Proteome changes in human DLD-1 colorectal cancer cells after 40 µM berberine

DLD-1 colorectal adenocarcinoma cells were treated with 40 µM berberine or with DMSO vehicle for 48 hours. Berberine is a plant-derived isoquinoline alkaloid that targets mitochondria, where it is reported to inhibit complex I. It also reduces the proliferation of colon cancer cells. Whole-cell proteomes were measured by label-free LC-MS/MS.

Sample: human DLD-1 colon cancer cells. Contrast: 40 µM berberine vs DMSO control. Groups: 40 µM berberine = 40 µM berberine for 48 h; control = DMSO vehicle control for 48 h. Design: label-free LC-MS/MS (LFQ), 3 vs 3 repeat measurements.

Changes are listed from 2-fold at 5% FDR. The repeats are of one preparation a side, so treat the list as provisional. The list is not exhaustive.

Of 3613 proteins compared, 8 were higher and 45 lower in “40 µM berberine” than in “control”.

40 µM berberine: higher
Gene	Description	Fold	Replicates agreeing
CRABP2	Cellular retinoic acid-binding protein 2	3.1x	3/3
TMEM41A	Transmembrane protein 41A	2.9x	2/2
TNPO2	Transportin-2	2.8x	3/3
CCNB1	G2/mitotic-specific cyclin-B1	2.6x	3/3
NDRG1	Protein NDRG1	2.4x	3/3
CUL2	Cullin-2	2.3x	3/3
ANLN	Anillin	2.2x	3/3
TMEM245	Transmembrane protein 245	2.2x	2/2

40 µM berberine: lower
Gene	Protein	Fold	Replicates agreeing
MRPL28	Large ribosomal subunit protein bL28m	5.6x	2/2
MRPL11	Large ribosomal subunit protein uL11m	4.9x	3/3
MRPS18B	Small ribosomal subunit protein mS40	3.9x	3/3
MRPL24	Large ribosomal subunit protein uL24m	3.8x	3/3
MRPL17	Large ribosomal subunit protein bL17m	3.5x	3/3
MRPL15	Large ribosomal subunit protein uL15m	3.3x	2/2
MRPL19	Large ribosomal subunit protein bL19m	3.3x	3/3
MRPL4	Large ribosomal subunit protein uL4m	3.2x	3/3
MRPS5	Small ribosomal subunit protein uS5m	3.1x	3/3
MRPS31	Small ribosomal subunit protein mS31	3.1x	3/3
SDF4	45 kDa calcium-binding protein	2.9x	3/3
ENO2	Gamma-enolase	2.8x	3/3
TRIM26	Tripartite motif-containing protein 26	2.7x	2/2
MRPL49	Large ribosomal subunit protein mL49	2.6x	2/2
MRPL47	Large ribosomal subunit protein uL29m	2.5x	3/3
TRIP11	Thyroid receptor-interacting protein 11	2.4x	3/3
DHFR	Dihydrofolate reductase	2.4x	3/3
MRPS18A	Large ribosomal subunit protein mL66	2.4x	3/3
GCC2	GRIP and coiled-coil domain-containing protein 2	2.4x	3/3
P4HA2	Prolyl 4-hydroxylase subunit alpha-2	2.3x	3/3
MRPL45	Large ribosomal subunit protein mL45	2.3x	2/2
PTCD3	Small ribosomal subunit protein mS39	2.3x	3/3
MRPS35	Small ribosomal subunit protein mS35	2.3x	3/3
TRIOBP	TRIO and F-actin-binding protein	2.3x	3/3
MRPL53	Large ribosomal subunit protein mL53	2.3x	3/3
YLPM1	YLP motif-containing protein 1	2.2x	2/2
FTH1	Ferritin heavy chain	2.2x	3/3
GRSF1	G-rich sequence factor 1	2.2x	3/3
MRPS34	Small ribosomal subunit protein mS34	2.2x	3/3
FAT1	Protocadherin Fat 1	2.2x	3/3
MRPL22	Large ribosomal subunit protein uL22m	2.2x	3/3
NOSIP	Nitric oxide synthase-interacting protein	2.1x	3/3
FHL2	Four and a half LIM domains protein 2	2.1x	3/3
GADD45GIP1	Large ribosomal subunit protein mL64	2.1x	2/2
TRUB1	Pseudouridylate synthase TRUB1	2.1x	2/2
TBRG4	FAST kinase domain-containing protein 4	2.1x	3/3
HLA-C	HLA class I histocompatibility antigen, C alpha chain	2.1x	2/2
MRPS10	Small ribosomal subunit protein uS10m	2.1x	3/3
MRPL48	Large ribosomal subunit protein mL48	2.1x	3/3
SDCBP	Syntenin-1	2x	3/3
PRKAR1A	cAMP-dependent protein kinase type I-alpha regulatory subunit	2x	3/3
MRPL21	Large ribosomal subunit protein bL21m	2x	3/3
NDUFA2	NADH dehydrogenase [ubiquinone] 1 alpha subcomplex subunit 2	2x	2/2
IPO8	Importin-8	2x	3/3
MRPS22	Small ribosomal subunit protein mS22	2x	3/3

Mitochondrial ribosomal proteins make up most of the decreases; MRPL28 is 5.6-fold lower. Among the increases are the retinoic acid-binding protein CRABP2 and the stress-responsive NDRG1. Each condition was one culture measured repeatedly.